## PARL – Rhomboid domain-containing protein, Chlorocebus sabaeus

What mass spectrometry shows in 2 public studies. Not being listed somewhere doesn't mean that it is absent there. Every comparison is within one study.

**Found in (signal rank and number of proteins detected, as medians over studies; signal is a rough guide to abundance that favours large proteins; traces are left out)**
• COS-7 cells — rank 2900 of 7900 (1 study)
• Vero E6 cells (Chlorocebus sabaeus with Severe acute respiratory syndrome coronavirus 2) — rank 3200 of 6100 (1 study)
• Vero E6 cells — rank 3500 of 6100 (1 study)